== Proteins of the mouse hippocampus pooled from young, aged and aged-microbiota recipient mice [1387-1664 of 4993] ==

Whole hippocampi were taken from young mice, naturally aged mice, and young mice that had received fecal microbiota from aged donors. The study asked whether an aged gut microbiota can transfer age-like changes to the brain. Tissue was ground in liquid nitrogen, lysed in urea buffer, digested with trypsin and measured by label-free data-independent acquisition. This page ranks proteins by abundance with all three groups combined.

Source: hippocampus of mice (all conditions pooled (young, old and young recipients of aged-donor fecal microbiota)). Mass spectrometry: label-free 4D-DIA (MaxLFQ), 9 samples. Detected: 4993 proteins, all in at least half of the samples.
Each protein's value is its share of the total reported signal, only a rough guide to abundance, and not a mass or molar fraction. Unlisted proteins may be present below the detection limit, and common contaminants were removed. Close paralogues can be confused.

Gene name	Accession	Protein name	Share (ppm)	Found in
Chp1	P61022	Calcineurin B homologous protein 1	79	9/9
Arhgap44	Q5SSM3	Rho GTPase-activating protein 44	79	9/9
Pitpnm1	O35954	Membrane-associated phosphatidylinositol transfer protein 1	79	9/9
Mapre2	Q8R001	Microtubule-associated protein RP/EB family member 2	79	9/9
Tmpo	Q61029	Lamina-associated polypeptide 2, isoforms beta/delta/epsilon/gamma	79	9/9
Vcl	Q64727	Vinculin	79	9/9
Safb	D3YXK2	Scaffold attachment factor B1	78	9/9
Kif5b	Q61768	Kinesin-1 heavy chain	78	9/9
Tcea1	P10711	Transcription elongation factor A protein 1	78	9/9
Ahcyl2	Q68FL4	Putative adenosylhomocysteinase 3	78	9/9
Ruvbl1	P60122	RuvB-like 1	78	9/9
Rpl3	P27659	Large ribosomal subunit protein uL3	78	9/9
Tmx3	Q8BXZ1	Protein disulfide-isomerase TMX3	78	9/9
Vat1	Q62465	Synaptic vesicle membrane protein VAT-1 homolog	78	9/9
Ezr	P26040	Ezrin	78	9/9
Gja1	P23242	Gap junction alpha-1 protein	78	9/9
Uck1	P52623	Uridine-cytidine kinase 1	78	9/9
Ntrk3	Q6VNS1	NT-3 growth factor receptor	78	9/9
Rapgef4	Q9EQZ6	Rap guanine nucleotide exchange factor 4	78	9/9
Snta1	Q61234	Alpha-1-syntrophin	78	9/9
Apmap	Q9D7N9	Adipocyte plasma membrane-associated protein	78	9/9
Uba3	Q8C878	NEDD8-activating enzyme E1 catalytic subunit	78	9/9
Kpna4	O35343	Importin subunit alpha-3	78	9/9
Lman2	Q9DBH5	Vesicular integral-membrane protein VIP36	78	9/9
Timm13	P62075	Mitochondrial import inner membrane translocase subunit Tim13	77	9/9
Uba5	Q8VE47	Ubiquitin-like modifier-activating enzyme 5	77	9/9
Grm2	Q14BI2	Metabotropic glutamate receptor 2	77	9/9
Strn	O55106	Striatin	77	9/9
Mthfd1	Q922D8	C-1-tetrahydrofolate synthase, cytoplasmic	77	9/9
Dnpep	Q9Z2W0	Aspartyl aminopeptidase	77	9/9
Rps9	Q6ZWN5	Small ribosomal subunit protein uS4	77	9/9
Aldh1b1	Q9CZS1	Aldehyde dehydrogenase X, mitochondrial	77	9/9
Palm	Q9Z0P4	Paralemmin-1	77	9/9
Cacna2d3	Q9Z1L5	Voltage-dependent calcium channel subunit alpha-2/delta-3	77	9/9
Rars1	Q9D0I9	Arginine--tRNA ligase, cytoplasmic	77	9/9
Cops6	O88545	COP9 signalosome complex subunit 6	76	9/9
Mtor	Q9JLN9	Serine/threonine-protein kinase mTOR	76	9/9
Rps10	P63325	Small ribosomal subunit protein eS10	76	9/9
Rab9b	Q8BHH2	Ras-related protein Rab-9B	76	9/9
Pfas	Q5SUR0	Phosphoribosylformylglycinamidine synthase	76	9/9
Eif3h	Q91WK2	Eukaryotic translation initiation factor 3 subunit H	76	9/9
Ckap5	A2AGT5	Cytoskeleton-associated protein 5	76	9/9
Fkbp2	P45878	Peptidyl-prolyl cis-trans isomerase FKBP2	76	9/9
Entpd2	O55026	Ectonucleoside triphosphate diphosphohydrolase 2	76	9/9
Rab10	P61027	Ras-related protein Rab-10	76	9/9
Bcas3	Q8CCN5	BCAS3 microtubule associated cell migration factor	76	9/9
Chchd4	Q8VEA4	Mitochondrial intermembrane space import and assembly protein 40	76	9/9
Uso1	Q9Z1Z0	General vesicular transport factor p115	75	9/9
Hsd17b8	P50171	(3R)-3-hydroxyacyl-CoA dehydrogenase	75	9/9
Tf	Q921I1	Serotransferrin	75	9/9
Prune1	Q8BIW1	Exopolyphosphatase PRUNE1	75	9/9
Psmd12	Q9D8W5	26S proteasome non-ATPase regulatory subunit 12	75	9/9
Gde1	Q9JL56	Glycerophosphodiester phosphodiesterase 1	75	9/9
Pmpca	Q9DC61	Mitochondrial-processing peptidase subunit alpha	75	9/9
Slk	O54988	STE20-like serine/threonine-protein kinase	75	9/9
Pzp	Q61838	Pregnancy zone protein	75	9/9
Tuba8	Q9JJZ2	Tubulin alpha-8 chain	75	9/9
Pdp1	Q3UV70	[Pyruvate dehydrogenase [acetyl-transferring]]-phosphatase 1, mitochondrial	75	9/9
Eif4a3	Q91VC3	Eukaryotic initiation factor 4A-III	75	9/9
Snx3	O70492	Sorting nexin-3	75	9/9
Rdx	P26043	Radixin	75	9/9
Srsf5	O35326	Serine/arginine-rich splicing factor 5	75	9/9
Pmpcb	Q9CXT8	Mitochondrial-processing peptidase subunit beta	75	9/9
Vps51	Q3UVL4	Vacuolar protein sorting-associated protein 51 homolog	75	9/9
Scg2	Q03517	Secretogranin-2	74	9/9
Cul2	Q9D4H8	Cullin-2	74	9/9
Agpat3	Q9D517	1-acyl-sn-glycerol-3-phosphate acyltransferase gamma	74	9/9
Nucb1	Q02819	Nucleobindin-1	74	9/9
Hcn2	O88703	Potassium/sodium hyperpolarization-activated cyclic nucleotide-gated channel 2	74	9/9
Acadsb	Q9DBL1	Short/branched chain specific acyl-CoA dehydrogenase, mitochondrial	74	9/9
Dlgap3	Q6PFD5	Disks large-associated protein 3	74	9/9
Tpd52	Q62393	Tumor protein D52	74	9/9
Selenbp1	P17563	Methanethiol oxidase	74	9/9
Hnrnpdl	Q9Z130	Heterogeneous nuclear ribonucleoprotein D-like	74	9/9
Spag9	Q58A65	C-Jun-amino-terminal kinase-interacting protein 4	74	9/9
Cc2d1a	Q8K1A6	Coiled-coil and C2 domain-containing protein 1A	74	9/9
Dtymk	P97930	Thymidylate kinase	74	9/9
Ehd1	Q9WVK4	EH domain-containing protein 1	74	9/9
Nfs1	Q9Z1J3	Cysteine desulfurase	74	9/9
Esd	Q9R0P3	S-formylglutathione hydrolase	73	9/9
Cds2	Q99L43	Phosphatidate cytidylyltransferase 2	73	9/9
Ethe1	Q9DCM0	Persulfide dioxygenase ETHE1, mitochondrial	73	9/9
Mat2b	Q99LB6	Methionine adenosyltransferase 2 subunit beta	73	9/9
Ppp1r12a	Q9DBR7	Protein phosphatase 1 regulatory subunit 12A	73	9/9
Sarnp	Q9D1J3	SAP domain-containing ribonucleoprotein	73	9/9
Pycr2	Q922Q4	Pyrroline-5-carboxylate reductase 2	73	9/9
Cpne4	Q8BLR2	Copine-4	73	9/9
Atxn10	P28658	Ataxin-10	73	9/9
Ruvbl2	Q9WTM5	RuvB-like 2	73	9/9
Nipsnap1	O55125	Protein NipSnap homolog 1	73	9/9
Gpc4	P51655	Glypican-4	73	9/9
Scamp3	O35609	Secretory carrier-associated membrane protein 3	72	9/9
Bpgm	P15327	Bisphosphoglycerate mutase	72	9/9
Anxa3	O35639	Annexin A3	72	9/9
Ppfia2	Q8BSS9	Liprin-alpha-2	72	9/9
Psip1	Q99JF8	PC4 and SFRS1-interacting protein	72	9/9
Dagla	Q6WQJ1	Diacylglycerol lipase-alpha	72	9/9
Ipo5	Q8BKC5	Importin-5	72	9/9
Chchd6	Q91VN4	MICOS complex subunit Mic25	72	9/9
Ddx28	Q9CWT6	Probable ATP-dependent RNA helicase DDX28	72	8/9
Gclm	O09172	Glutamate--cysteine ligase regulatory subunit	72	9/9
Dennd4b	Q3U1Y4	DENN domain-containing protein 4B	72	9/9
Usp15	Q8R5H1	Ubiquitin carboxyl-terminal hydrolase 15	72	9/9
Mtnd4	P03911	NADH-ubiquinone oxidoreductase chain 4	72	9/9
Sarm1	Q6PDS3	NAD(+) hydrolase SARM1	71	9/9
Dpp3	Q99KK7	Dipeptidyl peptidase 3	71	9/9
Npl	Q9DCJ9	N-acetylneuraminate lyase	71	9/9
Ttc7b	E9Q6P5	Tetratricopeptide repeat protein 7B	71	9/9
Tppp3	Q9CRB6	Tubulin polymerization-promoting protein family member 3	71	9/9
Eif1/Eif1b	P48024	Eukaryotic translation initiation factor 1	71	9/9
Coro2a	Q8C0P5	Coronin-2A	71	9/9
Map2k7	Q8CE90	Dual specificity mitogen-activated protein kinase kinase 7	71	9/9
Ephx2	P34914	Bifunctional epoxide hydrolase 2	71	9/9
Eci1	P42125	Enoyl-CoA delta isomerase 1, mitochondrial	71	9/9
Slc25a42	Q8R0Y8	Mitochondrial coenzyme A transporter SLC25A42	71	9/9
Ptgr2	Q8VDQ1	Prostaglandin reductase 2	71	9/9
Psmd11	Q8BG32	26S proteasome non-ATPase regulatory subunit 11	71	9/9
Abhd4	Q8VD66	(Lyso)-N-acylphosphatidylethanolamine lipase	71	9/9
Mob4	Q6PEB6	MOB-like protein phocein	71	9/9
Pex5l	Q8C437	PEX5-related protein	71	9/9
Sec23a	Q01405	Protein transport protein Sec23A	71	9/9
Nck2	O55033	Cytoplasmic protein NCK2	70	9/9
Gak	Q99KY4	Cyclin-G-associated kinase	70	9/9
Bag6	Q9Z1R2	Large proline-rich protein BAG6	70	9/9
Gabrb2	P63137	Gamma-aminobutyric acid receptor subunit beta-2	70	9/9
Mthfd1l	Q3V3R1	Monofunctional C1-tetrahydrofolate synthase, mitochondrial	70	9/9
Enah	Q03173	Protein enabled homolog	70	9/9
Ube2e1/Ube2e3/Ube2e2	P52482	Ubiquitin-conjugating enzyme E2 E1	70	9/9
Mapk8	Q91Y86	Mitogen-activated protein kinase 8	70	9/9
Aldh3a2	P47740	Aldehyde dehydrogenase family 3 member A2	70	9/9
Fgf12	P61329	Fibroblast growth factor 12	70	9/9
Mcts1	Q9DB27	Malignant T-cell-amplified sequence 1	70	9/9
Cyria	Q8BHZ0	CYFIP-related Rac1 interactor A	69	9/9
Ncam2	O35136	Neural cell adhesion molecule 2	69	9/9
Rala	P63321	Ras-related protein Ral-A	69	9/9
Snx1	Q9WV80	Sorting nexin-1	69	9/9
Cadps2	Q8BYR5	Calcium-dependent secretion activator 2	69	9/9
Fam13c	Q9DBR2	Protein FAM13C	69	9/9
Ado	Q6PDY2	2-aminoethanethiol dioxygenase	69	9/9
Slc12a2	P55012	Solute carrier family 12 member 2	69	9/9
Mtx2	O88441	Metaxin-2	69	9/9
Ajm1	A2AJA9	Apical junction component 1 homolog	69	9/9
Xpo1	Q6P5F9	Exportin-1	69	9/9
Trappc3	O55013	Trafficking protein particle complex subunit 3	69	9/9
Uba2	Q9Z1F9	SUMO-activating enzyme subunit 2	69	9/9
Coro7	Q9D2V7	Coronin-7	69	9/9
Fkbp8	O35465	Peptidyl-prolyl cis-trans isomerase FKBP8	69	9/9
Tbc1d17	Q8BYH7	TBC1 domain family member 17	69	9/9
Rpl12	P35979	Large ribosomal subunit protein uL11	69	9/9
Exoc3	Q6KAR6	Exocyst complex component 3	69	9/9
Mapk8ip3	Q9ESN9	C-Jun-amino-terminal kinase-interacting protein 3	69	9/9
Cask	O70589	Peripheral plasma membrane protein CASK	68	9/9
Prpf19	Q99KP6	Pre-mRNA-processing factor 19	68	9/9
Ctnnd1	P30999	Catenin delta-1	68	9/9
Slc6a9	P28571	Sodium- and chloride-dependent glycine transporter 1	68	9/9
Aip	O08915	AH receptor-interacting protein	68	9/9
Fau	P62862	Ubiquitin-like FUBI-ribosomal protein eS30 fusion protein	68	9/9
Ttyh3	Q6P5F7	Protein tweety homolog 3	68	9/9
Zc2hc1a	Q8BJH1	Zinc finger C2HC domain-containing protein 1A	68	9/9
Rbm14	Q8C2Q3	RNA-binding protein 14	68	9/9
Gstk1	Q9DCM2	Glutathione S-transferase kappa 1	68	9/9
Spock2	Q9ER58	Testican-2	68	9/9
Npc2	Q9Z0J0	NPC intracellular cholesterol transporter 2	68	9/9
Lonp1	Q8CGK3	Lon protease homolog, mitochondrial	68	9/9
Snx2	Q9CWK8	Sorting nexin-2	68	9/9
Cab39	Q06138	Calcium-binding protein 39	68	9/9
Mvp	Q9EQK5	Major vault protein	68	9/9
Elavl4	Q61701	ELAV-like protein 4	68	9/9
Cep170b	Q80U49	Centrosomal protein of 170 kDa protein B	68	9/9
Acot9	Q9R0X4	Acyl-coenzyme A thioesterase 9, mitochondrial	68	9/9
Mapre1	Q61166	Microtubule-associated protein RP/EB family member 1	68	9/9
Copb2	O55029	Coatomer subunit beta'	68	9/9
Pdcd6	P12815	Programmed cell death protein 6	68	9/9
Mark4	Q8CIP4	MAP/microtubule affinity-regulating kinase 4	67	9/9
Hcfc1	Q61191	Host cell factor 1	67	9/9
Srrm2	Q8BTI8	Serine/arginine repetitive matrix protein 2	67	9/9
Adprh	P54923	ADP-ribosylhydrolase ARH1	67	9/9
Mat2a	Q3THS6	S-adenosylmethionine synthase isoform type-2	67	9/9
Cnbp	P53996	CCHC-type zinc finger nucleic acid binding protein	67	9/9
Fkbp4	P30416	Peptidyl-prolyl cis-trans isomerase FKBP4	67	9/9
Rnf14	Q9JI90	E3 ubiquitin-protein ligase RNF14	67	9/9
Surf4	Q64310	Surfeit locus protein 4	67	9/9
Rps11	P62281	Small ribosomal subunit protein uS17	67	9/9
Aplp1	Q03157	Amyloid beta precursor like protein 1	67	9/9
Copz1	P61924	Coatomer subunit zeta-1	67	9/9
Nadk2	Q8C5H8	NAD kinase 2, mitochondrial	67	9/9
Dtna	Q9D2N4	Dystrobrevin alpha	67	9/9
Rpl6	P47911	Large ribosomal subunit protein eL6	67	9/9
Pgam5	Q8BX10	Serine/threonine-protein phosphatase PGAM5, mitochondrial	67	9/9
Irgq	Q8VIM9	Immunity-related GTPase family Q protein	67	9/9
Rmdn3	Q3UJU9	Regulator of microtubule dynamics protein 3	67	9/9
Jam3	Q9D8B7	Junctional adhesion molecule C	67	9/9
Ccdc6	D3YZP9	Coiled-coil domain-containing protein 6	67	9/9
Rin1	Q921Q7	Ras and Rab interactor 1	67	9/9
Hsdl1	Q8BTX9	Inactive hydroxysteroid dehydrogenase-like protein 1	66	9/9
Acaa1a	Q921H8	3-ketoacyl-CoA thiolase A, peroxisomal	66	9/9
Akr7a2	Q8CG76	Aflatoxin B1 aldehyde reductase member 2	66	9/9
Clptm1	Q8VBZ3	Putative lipid scramblase CLPTM1	66	9/9
Gaa	P70699	Lysosomal alpha-glucosidase	66	9/9
Pcyt1b	Q811Q9	Choline-phosphate cytidylyltransferase B	66	9/9
Ggct	Q9D7X8	Gamma-glutamylcyclotransferase	66	9/9
Trim3	Q9R1R2	Tripartite motif-containing protein 3	66	9/9
Acadvl	P50544	Very long-chain specific acyl-CoA dehydrogenase, mitochondrial	65	9/9
Fbxw11	Q5SRY7	F-box/WD repeat-containing protein 11	65	9/9
Tsn	Q62348	Translin	65	9/9
Ppp2r2d	Q925E7	Serine/threonine-protein phosphatase 2A 55 kDa regulatory subunit B delta isoform	65	9/9
Shisa7	Q8C3Q5	Protein shisa-7	65	9/9
Kif3a	P28741	Kinesin-like protein KIF3A	65	9/9
Snrpd1	P62315	Small nuclear ribonucleoprotein Sm D1	65	9/9
Ubfd1	Q78JW9	Ubiquitin domain-containing protein UBFD1	65	9/9
M6pr	P24668	Cation-dependent mannose-6-phosphate receptor	65	9/9
Paip1	Q8VE62	Polyadenylate-binding protein-interacting protein 1	65	9/9
Kiaa1549	Q68FD9	UPF0606 protein KIAA1549	65	9/9
Stim1	P70302	Stromal interaction molecule 1	65	9/9
Serpinb1a	Q9D154	Leukocyte elastase inhibitor A	65	9/9
Vat1l	Q80TB8	Synaptic vesicle membrane protein VAT-1 homolog-like	65	9/9
Csnk1a1	Q8BK63	Casein kinase I isoform alpha	64	9/9
Gnb4	P29387	Guanine nucleotide-binding protein subunit beta-4	64	9/9
Eef1e1	Q9D1M4	Eukaryotic translation elongation factor 1 epsilon-1	64	9/9
Puf60	Q3UEB3	Poly(U)-binding-splicing factor PUF60	64	9/9
Snrpb	P27048	Small nuclear ribonucleoprotein-associated protein B	64	9/9
Vps4a	Q8VEJ9	Vacuolar protein sorting-associated protein 4A	64	9/9
Clu	Q06890	Clusterin	64	9/9
Rabggtb	P53612	Geranylgeranyl transferase type-2 subunit beta	64	9/9
Ddx19a	Q61655	ATP-dependent RNA helicase DDX19A	64	9/9
Ppp2r5c	Q60996	Serine/threonine-protein phosphatase 2A 56 kDa regulatory subunit gamma isoform	64	9/9
Wdr20	Q9D5R2	WD repeat-containing protein 20	64	9/9
Eif5	P59325	Eukaryotic translation initiation factor 5	64	9/9
Pdcd6ip	Q9WU78	Programmed cell death 6-interacting protein	64	9/9
Kctd4	Q9D7X1	BTB/POZ domain-containing protein KCTD4	64	9/9
Dgkz	Q80UP3	Diacylglycerol kinase zeta	64	9/9
Ap3b1	Q9Z1T1	AP-3 complex subunit beta-1	64	9/9
Ngef	Q8CHT1	Ephexin-1	64	9/9
Ca4	Q64444	Carbonic anhydrase 4	64	9/9
Mpp3	O88910	MAGUK p55 subfamily member 3	63	9/9
Ist1	Q9CX00	IST1 homolog	63	9/9
Nit1	Q8VDK1	Deaminated glutathione amidase	63	9/9
Xpo7	Q9EPK7	Exportin-7	63	9/9
Cntfr	O88507	Ciliary neurotrophic factor receptor subunit alpha	63	9/9
Qars1	Q8BML9	Glutamine--tRNA ligase	63	9/9
Ndufaf3	Q9JKL4	NADH dehydrogenase [ubiquinone] 1 alpha subcomplex assembly factor 3	63	9/9
Nqo2	Q9JI75	Ribosyldihydronicotinamide dehydrogenase [quinone]	63	9/9
Rpl37a	P61514	Large ribosomal subunit protein eL43	63	9/9
Tagln2	Q9WVA4	Transgelin-2	63	9/9
Ptpn9	O35239	Tyrosine-protein phosphatase non-receptor type 9	63	9/9
Rabl6	Q5U3K5	Rab-like protein 6	63	9/9
Csde1	Q91W50	Cold shock domain-containing protein E1	63	9/9
Gabbr1	Q9WV18	Gamma-aminobutyric acid type B receptor subunit 1	63	9/9
Exoc1	Q8R3S6	Exocyst complex component 1	63	9/9
Gclc	P97494	Glutamate--cysteine ligase catalytic subunit	63	9/9
Rps3a	P97351	Small ribosomal subunit protein eS1	63	9/9
Tomm34	Q9CYG7	Mitochondrial import receptor subunit TOM34	63	9/9
Stk24	Q99KH8	Serine/threonine-protein kinase 24	62	9/9
Dcakd	Q8BHC4	Dephospho-CoA kinase domain-containing protein	62	9/9
Sipa1l1	Q8C0T5	Signal-induced proliferation-associated 1-like protein 1	62	9/9
Tmed9	Q99KF1	Transmembrane emp24 domain-containing protein 9	62	9/9
Dtd1	Q9DD18	D-aminoacyl-tRNA deacylase 1	62	9/9
Sms	P97355	Spermine synthase	62	9/9
Vta1	Q9CR26	Vacuolar protein sorting-associated protein VTA1 homolog	62	9/9
Me2	Q99KE1	NAD-dependent malic enzyme, mitochondrial	62	9/9
Mocs3	A2BDX3	Adenylyltransferase and sulfurtransferase MOCS3	62	9/9
Atl1	Q8BH66	Atlastin-1	62	9/9
Prmt8	Q6PAK3	Protein arginine N-methyltransferase 8	62	9/9
Trhde	Q8K093	Thyrotropin-releasing hormone-degrading ectoenzyme	62	9/9
Btbd17	Q9DB72	BTB/POZ domain-containing protein 17	62	9/9
Mars1	Q68FL6	Methionine--tRNA ligase, cytoplasmic	62	9/9
Wdr37	Q8CBE3	WD repeat-containing protein 37	62	9/9
Clybl	Q8R4N0	Citramalyl-CoA lyase, mitochondrial	62	9/9
Ubash3b	Q8BGG7	Ubiquitin-associated and SH3 domain-containing protein B	62	9/9
Nans	Q99J77	N-acetylneuraminate-9-phosphate synthase	62	9/9
Kctd16	Q5DTY9	BTB/POZ domain-containing protein KCTD16	62	9/9
Prps2	Q9CS42	Ribose-phosphate pyrophosphokinase 2	62	9/9
Bcs1l	Q9CZP5	Mitochondrial chaperone BCS1	62	9/9
Acap2	Q6ZQK5	Arf-GAP with coiled-coil, ANK repeat and PH domain-containing protein 2	61	9/9
Eps15l1	Q60902	Epidermal growth factor receptor substrate 15-like 1	61	9/9
Ykt6	Q9CQW1	Synaptobrevin homolog YKT6	61	9/9
Eif4g1	Q6NZJ6	Eukaryotic translation initiation factor 4 gamma 1	61	9/9
Mff	Q6PCP5	Mitochondrial fission factor	61	9/9